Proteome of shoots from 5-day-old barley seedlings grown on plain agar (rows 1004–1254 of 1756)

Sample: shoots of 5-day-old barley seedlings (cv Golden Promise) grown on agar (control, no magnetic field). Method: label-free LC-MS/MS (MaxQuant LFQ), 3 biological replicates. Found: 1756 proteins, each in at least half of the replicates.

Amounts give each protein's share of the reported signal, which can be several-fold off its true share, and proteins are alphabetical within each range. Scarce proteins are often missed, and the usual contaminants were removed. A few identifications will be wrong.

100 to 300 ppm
Uncharacterized protein (A0A287GZD8); Uncharacterized protein (A0A287H404); Uncharacterized protein (A0A287JRD4); Uncharacterized protein (A0A287K336); Uncharacterized protein (A0A287M5Y8); Phosphomannomutase (A0A287PF70); Uncharacterized protein (A0A287PHD3); Uncharacterized protein (A0A287RF91); Uncharacterized protein (A0A287SER5); Uncharacterized protein (A0A287UD74); Uncharacterized protein (A0A287VMY6); Uncharacterized protein (A0A287W492); Predicted protein (F2CWS1); UMP-CMP kinase (F2D1U7); Predicted protein (F2D663); Proteasome subunit beta (F2DLL1).
Predicted protein (LOC123425559); Uricase (LOC123444818); Uncharacterized protein (M0VIJ4); Soluble inorganic pyrophosphatase (M0VKT2).

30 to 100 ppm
Uncharacterized protein (A0A287E1D6); Uncharacterized protein (A0A287E2Q8); Uncharacterized protein (A0A287E4G6); Uncharacterized protein (A0A287ERJ8); Uncharacterized protein (A0A287ETV5); Uncharacterized protein (A0A287EUB9); Uncharacterized protein (A0A287EVF6); Malic enzyme (A0A287FDY4); Uncharacterized protein (A0A287FIJ0); Uncharacterized protein (A0A287FKH9); Uncharacterized protein (A0A287FPM3); Uncharacterized protein (A0A287FZC0).
Phosphotransferase (A0A287GA42); Uncharacterized protein (A0A287H2A9); Uncharacterized protein (A0A287H5G8); Peroxidase (A0A287HE12); Uncharacterized protein (A0A287HID9); Uncharacterized protein (A0A287HK87); Aldose 1-epimerase (A0A287HNE6); Uncharacterized protein (A0A287HNX4); Uncharacterized protein (A0A287HRQ3); Uncharacterized protein (A0A287HT99); Uncharacterized protein (A0A287HTR4); Uncharacterized protein (A0A287HU95).
Uncharacterized protein (A0A287I3H8); Uncharacterized protein (A0A287I763); Eukaryotic translation initiation factor 3 subunit H (A0A287IB19); Uncharacterized protein (A0A287IBT5); Uncharacterized protein (A0A287IFK7); Uncharacterized protein (A0A287III2); Aldose 1-epimerase (A0A287ILC8); Aldose 1-epimerase (A0A287ILG2); Isocitrate dehydrogenase (A0A287ITX4); Uncharacterized protein (A0A287IX00); Uncharacterized protein (A0A287IZ51); acetylglutamate kinase (A0A287J334).
Uncharacterized protein (A0A287JDT6); Sulfotransferase (A0A287JL06); Uncharacterized protein (A0A287JNY5); 3-isopropylmalate dehydrogenase (A0A287JSC0); Uncharacterized protein (A0A287JTQ8); Dolichyl-diphosphooligosaccharide--protein glycosyltransferase subunit 1 (A0A287JUT1); Uncharacterized protein (A0A287JVR0); Uncharacterized protein (A0A287JWN1); Uncharacterized protein (A0A287JX12); Uncharacterized protein (A0A287JZ46); Translation machinery-associated protein 22 (A0A287KBJ3); Uncharacterized protein (A0A287KED7).
Uncharacterized protein (A0A287KEJ7); Uncharacterized protein (A0A287KHA5); Uncharacterized protein (A0A287KHS9); Peptidyl-prolyl cis-trans isomerase (A0A287KM84); Uncharacterized protein (A0A287KRQ9); Uncharacterized protein (A0A287KTZ0); Uncharacterized protein (A0A287L5S7); Uncharacterized protein (A0A287L7N0); Uncharacterized protein (A0A287LJL6); Uncharacterized protein (A0A287LJN9); Cysteine synthase (A0A287LVA2); Uncharacterized protein (A0A287M279).
Uncharacterized protein (A0A287M7B4); Uncharacterized protein (A0A287M7J8); Arginine biosynthesis bifunctional protein ArgJ, chloroplastic (A0A287MIC8); Uncharacterized protein (A0A287MUL8); Lipoxygenase (A0A287N1U5); ER membrane protein complex subunit 10 (A0A287NB21); Uncharacterized protein (A0A287NID1); Inositol-1-monophosphatase (A0A287NSG0); Uncharacterized protein (A0A287NVQ0); Uncharacterized protein (A0A287NZ37); EGF-like calcium-binding domain-containing protein (A0A287NZS5); Uncharacterized protein (A0A287P5V6).
Uncharacterized protein (A0A287P6H5); Uncharacterized protein (A0A287P8D6); Uncharacterized protein (A0A287PI64); Uncharacterized protein (A0A287PMW8); Uncharacterized protein (A0A287PUC1); Uncharacterized protein (A0A287PUD3); Uncharacterized protein (A0A287PW46); Uncharacterized protein (A0A287PWF1); Nascent polypeptide-associated complex subunit beta (A0A287Q3Z2); Uncharacterized protein (A0A287Q857); Uncharacterized protein (A0A287QMX2); Uncharacterized protein (A0A287QN80).
Nucleoside diphosphate kinase (A0A287QNZ1); Rubisco LSMT substrate-binding domain-containing protein (A0A287QTQ6); Uncharacterized protein (A0A287QW44); Homoserine dehydrogenase (A0A287R126); Uncharacterized protein (A0A287R1Y5); Uncharacterized protein (A0A287R8E8); Uncharacterized protein (A0A287R8V0); Uncharacterized protein (A0A287R987); Uncharacterized protein (A0A287RG91); Glycosyltransferase (A0A287RR21); Uncharacterized protein (A0A287S2I3); Uncharacterized protein (A0A287SHQ9).
Uncharacterized protein (A0A287SLC3); Proteasome subunit beta (A0A287SPZ1); Uncharacterized protein (A0A287SRN7); rRNA N-glycosidase (A0A287SRS7); Uncharacterized protein (A0A287T1H9); Uncharacterized protein (A0A287T290); Uncharacterized protein (A0A287T458); Aspartate aminotransferase (A0A287T608); Uncharacterized protein (A0A287T953); Uncharacterized protein (A0A287TEH8); Uncharacterized protein (A0A287TH39); Uncharacterized protein (A0A287TIC3).
Uncharacterized protein (A0A287TKR3); 4-hydroxyphenylpyruvate dioxygenase (A0A287TPQ3); Uncharacterized protein (A0A287TUX2); Cellulose synthase (A0A287U555); Uncharacterized protein (A0A287U580); 4-hydroxy-3-methylbut-2-en-1-yl diphosphate synthase (ferredoxin), chloroplastic (A0A287U8S1); Lysine--tRNA ligase (A0A287UAS7); Ubiquitin carboxyl-terminal hydrolase (A0A287UEC8); Uncharacterized protein (A0A287UFC3); Uncharacterized protein (A0A287UGR8); Uncharacterized protein (A0A287ULD4); Uncharacterized protein (A0A287UM11).
Uncharacterized protein (A0A287UUP4); Uncharacterized protein (A0A287V018); Uncharacterized protein (A0A287V1Y8); Uncharacterized protein (A0A287V8X8); Uncharacterized protein (A0A287VB41); Uncharacterized protein (A0A287VC77); Ferredoxin--NADP reductase, chloroplastic (A0A287VDG0); Uncharacterized protein (A0A287VG88); 3-phosphoshikimate 1-carboxyvinyltransferase (A0A287VJQ7); Uncharacterized protein (A0A287VL96); Coatomer subunit beta (A0A287VLQ6); Uncharacterized protein (A0A287VNC2).
Mitogen-activated protein kinase (A0A287VQ31); Dirigent protein (A0A287VRK0); Uncharacterized protein (A0A287W4A7); Uncharacterized protein (A0A287WCD5); Uncharacterized protein (A0A287WFY0); Uncharacterized protein (A0A287WL01); Uncharacterized protein (A0A287WLH9); Uncharacterized protein (A0A287WLW1); Uncharacterized protein (A0A287WNN0); Uncharacterized protein (A0A287WVH5); Reticulon-like protein (A0A287WY19); Uncharacterized protein (A0A287X4S1).
Ribosomal protein (A0A287X998); Uncharacterized protein (A0A287X9G9); Uncharacterized protein (A0A287XAN5); Uncharacterized protein (A0A287XF72); Uncharacterized protein (A0A287XFT6); Uncharacterized protein (A0A287XPX3); Uncharacterized protein (A0A287XUV1); Chorismate synthase (B5AAU3); ATP-dependent Clp protease proteolytic subunit (clpP); plant cystathionine gamma-synthase (F2CPM8); Predicted protein (F2CPV3); Predicted protein (F2CPW8).
Predicted protein (F2CQ25); Predicted protein (F2CQN1); Chlorophyll a-b binding protein, chloroplastic (F2CRC1); glycerophosphodiester phosphodiesterase (F2CSF1); Predicted protein (F2CSP9); Trafficking protein particle complex subunit (F2CSY5); Predicted protein (F2CUF1); Glutaredoxin (F2CW22); alanine--glyoxylate transaminase (F2D4I5); Dirigent protein (F2D4J2); Predicted protein (F2D5K9); transaldolase (F2D5M2).
Predicted protein (F2D6X7); cinnamyl-alcohol dehydrogenase (F2D6X8); Predicted protein (F2D9D7); Predicted protein (F2DC44); Predicted protein (F2DDG9); Signal recognition particle subunit SRP72 (F2DF14); Predicted protein (F2DFP6); Predicted protein (F2DG78); 26S proteasome regulatory subunit RPN7 (F2DJW8); Beta-adaptin-like protein (F2DKP3); Predicted protein (F2DNZ5); Predicted protein (F2DRP8).
Predicted protein (F2DTY7); shikimate dehydrogenase (NADP(+)) (F2DVE5); non-specific serine/threonine protein kinase (F2DVM2); Predicted protein (F2DXE4); Guanosine nucleotide diphosphate dissociation inhibitor (F2E0S1); 5-formyltetrahydrofolate cyclo-ligase (F2E2B4); Predicted protein (F2E2Z7); Aldehyde dehydrogenase (F2E3L5); Predicted protein (F2E4X1); Predicted protein (F2E600); Proline dehydrogenase (F2E6C0); Predicted protein (F2E704).
Dolichyl-diphosphooligosaccharide--protein glycosyltransferase subunit 1 (F2ECA0); Peroxidase (F2ECQ4); Soluble inorganic pyrophosphatase (IPP); Xyloglucan endotransglucosylase/hydrolase (LOC123402097); Thioredoxin (LOC123426156); Predicted protein (LOC123426426); Uncharacterized protein (LOC123428581); Predicted protein (LOC123440252); chitinase (LOC123441873); hydroperoxide dehydratase (LOC123449256); Predicted protein (LOC123453090); Uncharacterized protein (M0UHA5).
Fatty acyl-CoA reductase (M0UI24); Sucrose synthase (M0UKI5); Uncharacterized protein (M0UPR9); Uncharacterized protein (M0V693); Uncharacterized protein (M0VRE1); Probable 6-phosphogluconolactonase (M0VYC1); Uncharacterized protein (M0WGB3); Uncharacterized protein (M0WJC3); Uncharacterized protein (M0WMM0); Uncharacterized protein (M0WVM2); Uncharacterized protein (M0WVS8); Uncharacterized protein (M0X0U6).
Cytochrome b-c1 complex subunit 7 (M0X743); Uncharacterized protein (M0XA89); Uncharacterized protein (M0XC79); Uncharacterized protein (M0XDX5); Uncharacterized protein (M0XM18); glutamate--tRNA ligase (M0XNG3); Uncharacterized protein (M0XRY1); Uncharacterized protein (M0XXR9); Glycosyltransferase (M0Y2X1); Uncharacterized protein (M0YC48); Protein PLASTID TRANSCRIPTIONALLY ACTIVE 12, chloroplastic (M0YY30); Ribosomal protein (M0Z1C9).
Uncharacterized protein (M0Z8X2); C2 domain-containing protein (Q5DVL6); DNA-directed RNA polymerase subunit beta (S4Z1W1).